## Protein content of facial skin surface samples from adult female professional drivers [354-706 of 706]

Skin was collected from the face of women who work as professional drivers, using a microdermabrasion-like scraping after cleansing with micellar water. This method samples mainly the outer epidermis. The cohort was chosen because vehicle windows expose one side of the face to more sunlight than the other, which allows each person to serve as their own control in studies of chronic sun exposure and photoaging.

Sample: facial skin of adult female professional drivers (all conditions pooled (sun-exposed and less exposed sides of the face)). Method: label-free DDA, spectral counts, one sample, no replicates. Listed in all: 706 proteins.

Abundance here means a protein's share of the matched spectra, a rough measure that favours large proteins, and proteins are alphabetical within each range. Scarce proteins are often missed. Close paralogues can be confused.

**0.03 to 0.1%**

| gene | accession |
| --- | --- |
| ACO2 | Q99798 |
| ACOX1 | Q15067 |
| ACP7 | Q6ZNF0 |
| ACTR2 | P61160 |
| AHSG | P02765 |
| ALAD | P13716 |
| ALDH3A1 | P30838 |
| ALDH3A2 | P51648 |
| ALDOC | P09972 |
| AMY1A | P0DUB6 |
| ANXA6 | P08133 |
| APMAP | Q9HDC9 |
| APOH | P02749 |
| APOL2 | Q9BQE5 |
| ARHGAP1 | Q07960 |
| ARL8B | Q9NVJ2 |
| ARPC1B | O15143 |
| ARPC3 | O15145 |
| ARPC4 | P59998 |
| ARSA | P15289 |
| ARSF | P54793 |
| ASPRV1 | Q53RT3 |
| ATP12A | P54707 |
| ATP2A2 | P16615 |
| ATP5F1C | P36542 |
| ATP5MG | O75964 |
| ATP5PB | P24539 |
| ATP5PD | O75947 |
| ATP5PO | P48047 |
| ATP6AP1 | Q15904 |
| ATP6V1E1 | P36543 |
| ATP6V1F | Q16864 |
| AZU1 | P20160 |
| B2M | P61769 |
| BPI | P17213 |
| BPIFA1 | Q9NP55 |
| C1QBP | Q07021 |
| C4A | P0C0L4 |
| CA6 | P23280 |
| CALB2 | P22676 |
| CALR | P27797 |
| CAMK2D | Q13557 |
| CAMP | P49913 |
| CANX | P27824 |
| CAPG | P40121 |
| CAPN2 | P17655 |
| CAPNS1 | P04632 |
| CAPZA1 | P52907 |
| CAPZA2 | P47755 |
| CARD18 | P57730 |
| CAST | P20810 |
| CCAR2 | Q8N163 |
| CCT2 | P78371 |
| CCT3 | P49368 |
| CCT4 | P50991 |
| CCT8 | P50990 |
| CD109 | Q6YHK3 |
| CD59 | P13987 |
| CDC42 | P60953 |
| CFB | P00751 |
| CHP1 | Q99653 |
| CKB | P12277 |
| CLIC1 | O00299 |
| CLIC3 | O95833 |
| CLN5 | O75503 |
| CLTB | P09497 |
| CLU | P10909 |
| CNP | P09543 |
| CORO1A | P31146 |
| COX4I1 | P13073 |
| COX5B | P10606 |
| CP | P00450 |
| CPM | P14384 |
| CPVL | Q9H3G5 |
| CRYZ | Q08257 |
| CST4 | P01036 |
| CTBS | Q01459 |
| CYCS | P99999 |
| DAD1 | P61803 |
| DARS1 | P14868 |
| DBI | P07108 |
| DDX5 | P17844 |
| DDX6 | P26196 |
| DEFA3 | P59666 |
| DHCR7 | Q9UBM7 |
| DIABLO | Q9NR28 |
| DLST | P36957 |
| DMBT1 | Q9UGM3 |
| DNASE2 | O00115 |
| DPP3 | Q9NY33 |
| DPYSL2 | Q16555 |
| DSC2 | Q02487 |
| DSG4 | Q86SJ6 |
| DSTN | P60981 |
| DTD1 | Q8TEA8 |
| DYNLL1 | P63167 |
| ECH1 | Q13011 |
| ECHS1 | P30084 |
| EEF1B2 | P24534 |
| EEF1D | P29692 |
| EEF1G | P26641 |
| EFHD2 | Q96C19 |
| EHD1 | Q9H4M9 |
| EIF2S1 | P05198 |
| EIF5A | P63241 |
| ELANE | P08246 |
| EPHX1 | P07099 |
| EPS8L1 | Q8TE68 |
| ERH | P84090 |
| ERMP1 | Q7Z2K6 |
| FAHD1 | Q6P587 |
| FASN | P49327 |
| FDPS | P14324 |
| FGA | P02671 |
| FUCA1 | P04066 |
| GARS1 | P41250 |
| GBP1 | P32455 |
| GDA | Q9Y2T3 |
| GDPD3 | Q7L5L3 |
| GLOD4 | Q9HC38 |
| GLRX | P35754 |
| GLTP | Q9NZD2 |
| GMPR2 | Q9P2T1 |
| GNB2 | P62879 |
| GNS | P15586 |
| GUSB | P08236 |
| H1-5 | P16401 |
| H3-7 | Q5TEC6 |
| HBA1 | P69905 |
| HEBP2 | Q9Y5Z4 |
| HEPHL1 | Q6MZM0 |
| HIP1R | O75146 |
| HK1 | P19367 |
| HLA-B | P01889 |
| HLA-DRA | P01903 |
| HLA-DRB1 | P01911 |
| HMGCS1 | Q01581 |
| HMOX1 | P09601 |
| HNRNPA1 | P09651 |
| HNRNPA2B1 | P22626 |
| HNRNPD | Q14103 |
| HNRNPH1 | P31943 |
| HNRNPM | P52272 |
| HNRNPU | Q00839 |
| HPRT1 | P00492 |
| HPSE | Q9Y251 |
| HPX | P02790 |
| HRNR | Q86YZ3 |
| HSD17B10 | Q99714 |
| HSD17B12 | Q53GQ0 |
| HSP90AB1 | P08238 |
| HSPA2 | P54652 |
| IDH2 | P48735 |
| IDH3A | P50213 |
| IFI30 | P13284 |
| IGHG3 | P01860 |
| IGHM | P01871 |
| IGKV1-6 | A0A0C4DH72 |
| IGKV3D-20 | A0A0C4DH25 |
| IL36G | Q9NZH8 |
| IL36RN | Q9UBH0 |
| IMPA1 | P29218 |
| IMPA2 | O14732 |
| IST1 | P53990 |
| ITGB2 | P05107 |
| JCHAIN | P01591 |
| KLK11 | Q9UBX7 |
| KLK6 | Q92876 |
| KLK8 | O60259 |
| KPLCE | Q5T750 |
| KPNB1 | Q14974 |
| KRT28 | Q7Z3Y7 |
| KRT3 | P12035 |
| KRT36 | O76013 |
| KRT83 | P78385 |
| KRTAP11-1 | Q8IUC1 |
| KRTAP13-2 | Q52LG2 |
| KRTAP2-3 | P0C7H8 |
| KRTAP24-1 | Q3LI83 |
| KRTAP9-3 | Q9BYQ3 |
| LACRT | Q9GZZ8 |
| LAMP1 | P11279 |
| LCN1 | P31025 |
| LDHB | P07195 |
| LGALS1 | P09382 |
| LGALSL | Q3ZCW2 |
| LIPN | Q5VXI9 |
| LMAN2 | Q12907 |
| LMNB2 | Q03252 |
| LORICRIN | P23490 |
| LRG1 | P02750 |
| LTA4H | P09960 |
| LY6D | Q14210 |
| LY6G6C | O95867 |
| LYPLA1 | O75608 |
| M6PR | P20645 |
| MACROH2A1 | O75367 |
| MDH1 | P40925 |
| MEMO1 | Q9Y316 |
| MIF | P14174 |
| MNDA | P41218 |
| MSN | P26038 |
| MT-CO2 | P00403 |
| MUC5AC | P98088 |
| MYL12A | P19105 |
| NAGA | P17050 |
| NAGK | Q9UJ70 |
| NAGLU | P54802 |
| NARS1 | O43776 |
| NAXD | Q8IW45 |
| NAXE | Q8NCW5 |
| NCCRP1 | Q6ZVX7 |
| NDUFS3 | O75489 |
| NIBAN2 | Q96TA1 |
| NIT2 | Q9NQR4 |
| NME1 | P15531 |
| NPC1 | O15118 |
| NPC2 | P61916 |
| NQO2 | P16083 |
| NSF | P46459 |
| NUCB1 | Q02818 |
| NUDC | Q9Y266 |
| NUDT21 | O43809 |
| P0DOX2 | P0DOX2 |
| PA2G4 | Q9UQ80 |
| PABPC1 | P11940 |
| PADI1 | Q9ULC6 |
| PARK7 | Q99497 |
| PCBP1 | Q15365 |
| PCYOX1 | Q9UHG3 |
| PDIA4 | P13667 |
| PFKP | Q01813 |
| PGM2 | Q96G03 |
| PHB2 | Q99623 |
| PHGDH | O43175 |
| PI3 | P19957 |
| PIP | P12273 |
| PITHD1 | Q9GZP4 |
| PLA2G4B | P0C869 |
| PLA2G4D | Q86XP0 |
| PLB1 | Q6P1J6 |
| PLBD2 | Q8NHP8 |
| PLD3 | Q8IV08 |
| PPIB | P23284 |
| PPP2R1A | P30153 |
| PRDX3 | P30048 |
| PREP | P48147 |
| PRTN3 | P24158 |
| PSMA2 | P25787 |
| PSMB6 | P28072 |
| PSMB7 | Q99436 |
| PSMB9 | P28065 |
| PSMD1 | Q99460 |
| PSMD11 | O00231 |
| PSMD13 | Q9UNM6 |
| PSMD2 | Q13200 |
| PSMD3 | O43242 |
| PSMD8 | P48556 |
| PSME2 | Q9UL46 |
| PTBP1 | P26599 |
| PTGS1 | P23219 |
| PURA | Q00577 |
| QPCT | Q16769 |
| RAB11B | Q15907 |
| RAB1A | P62820 |
| RAB21 | Q9UL25 |
| RAB25 | P57735 |
| RAB2A | P61019 |
| RAB5A | P20339 |
| RAB7A | P51149 |
| RAC2 | P15153 |
| RAD23B | P54727 |
| RAN | P62826 |
| RARRES1 | P49788 |
| RASAL1 | O95294 |
| RCC2 | Q9P258 |
| REXO2 | Q9Y3B8 |
| RPL12 | P30050 |
| RPL13A | P40429 |
| RPL15 | P61313 |
| RPL3 | P39023 |
| RPL30 | P62888 |
| RPL6 | Q02878 |
| RPN2 | P04844 |
| RPS11 | P62280 |
| RPS12 | P25398 |
| RPS13 | P62277 |
| RPS15A | P62244 |
| RPS2 | P15880 |
| RPS3A | P61247 |
| RPS4X | P62701 |
| RPS8 | P62241 |
| RPS9 | P46781 |
| S100A11 | P31949 |
| S100A14 | Q9HCY8 |
| S100A16 | Q96FQ6 |
| S100A2 | P29034 |
| S100A3 | P33764 |
| SCARB2 | Q14108 |
| SCPEP1 | Q9HB40 |
| SEC61A2 | Q9H9S3 |
| SEMA7A | O75326 |
| SERPINA1 | P01009 |
| SERPINB9 | P50453 |
| SET | Q01105 |
| SH3BGRL3 | Q9H299 |
| SLC25A11 | Q02978 |
| SLPI | P03973 |
| SLURP1 | P55000 |
| SMPD1 | P17405 |
| SNRPB | P14678 |
| SNRPD1 | P62314 |
| SNRPD3 | P62318 |
| SOD1 | P00441 |
| SPCS3 | P61009 |
| SPRR4 | Q96PI1 |
| SQOR | Q9Y6N5 |
| SRI | P30626 |
| SSR4 | P51571 |
| STAT1 | P42224 |
| STOM | P27105 |
| STS | P08842 |
| SYNGR2 | O43760 |
| SYPL1 | Q16563 |
| TACSTD2 | P09758 |
| TAP1 | Q03518 |
| TATDN1 | Q6P1N9 |
| TCP1 | P17987 |
| TECR | Q9NZ01 |
| TLN1 | Q9Y490 |
| TMED10 | P49755 |
| TMED7 | Q9Y3B3 |
| TMED9 | Q9BVK6 |
| TMEM33 | P57088 |
| TMEM43 | Q9BTV4 |
| TPM3 | P06753 |
| TSN | Q15631 |
| TUBA4A | P68366 |
| TUBB4B | P68371 |
| TUFM | P49411 |
| TUFT1 | Q9NNX1 |
| UGGT1 | Q9NYU2 |
| USP7 | Q93009 |
| VAT1 | Q99536 |
| VDAC3 | Q9Y277 |
| WDR1 | O75083 |
| WFDC12 | Q8WWY7 |
| WFDC2 | Q14508 |
| YWHAB | P31946 |
| YWHAE | P62258 |
| YWHAH | Q04917 |
| YWHAQ | P27348 |
| ZG16B | Q96DA0 |